Title: SFM1, Protein arginine N-methyltransferase SFM1 in Saccharomyces cerevisiae [Q12314]

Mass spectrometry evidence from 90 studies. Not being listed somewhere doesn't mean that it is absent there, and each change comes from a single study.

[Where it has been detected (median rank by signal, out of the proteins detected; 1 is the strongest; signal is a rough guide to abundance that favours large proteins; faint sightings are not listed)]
- cultured cells: no. 690 of 3000 (85 studies, middle half 560 to 810)
- colonies: no. 650 of 2500 (1 study)
- meiotic cells: no. 760 of 2600 (1 study)

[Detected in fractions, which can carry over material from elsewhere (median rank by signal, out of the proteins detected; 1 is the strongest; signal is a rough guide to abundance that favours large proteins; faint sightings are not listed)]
- cultured cells, nucleus: no. 360 of 3300 (1 study)
- cultured cells, soluble fraction: no. 360 of 2700 (2 studies, 350 to 370)
- cultured cells, cytosol: no. 550 of 2600 (1 study)

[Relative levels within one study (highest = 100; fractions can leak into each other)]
- fractions of cultured cells: whole 100, crude membranes 25, carbonate-washed membranes 22, ER membranes, Rtn1 immunoisolation 15
- fractions of cultured cells: 30 kDa filter retentate 100, 50 kDa filter retentate 47, 100 kDa filter retentate 36
- fractions of cultured cells: cytosol 100, 3,000 g pellet 26, 12,000 g pellet 22, 6,000 g pellet 22, down to 78,000 g pellet 2

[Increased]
- whi2 deletion vs wild type, in Saccharomyces cerevisiae P1 strain colonies grown 4 days on GMA medium: 2.1x (n=3)
- psr1 psr2 double deletion vs wild type, in Saccharomyces cerevisiae P1 strain colonies grown 4 days on GMA medium: 2.4x (n=3)
- 46 °C for 10 min vs 25 °C, in soluble fraction of Saccharomyces cerevisiae cultures: 2.2x (n=3)
- nitrogen limitation (C/N 50) vs carbon limitation, in Saccharomyces cerevisiae chemostat cultures at dilution rate 0.2 per hour: 2.6x (n=2)
- Hsf1 depletion with Msn2/Msn4 deletion vs wild type, at 37 °C for 60 min, in Saccharomyces cerevisiae cells: 6.9x (n=3)
- desiccated and rehydrated soluble fraction vs total lysate, in clarified lysate of Saccharomyces cerevisiae BY4742 cells from log-phase culture: 1.8x (n=3)

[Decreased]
- 10 mM 3-AT (15 min) vs untreated, monosome fraction, in sucrose gradient fractions of formaldehyde-crosslinked cytoplasmic extracts from Saccharomyces cerevisiae BY4741 cells: 2.1x (n=4)
- ethanol vs glucose as carbon source, wild type, in Saccharomyces cerevisiae cells: 2x (n=4)

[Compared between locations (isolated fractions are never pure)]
- Elo3-isolated ER membranes vs whole cell lysate, in Saccharomyces cerevisiae cells expressing Elo3 bait grown in SCD complete medium: 3.7x lower (n=3)
- Rtn1-isolated ER membranes vs whole cell lysate, in Saccharomyces cerevisiae cells expressing Rtn1 bait grown in SCD complete medium: 3.2x lower (n=3)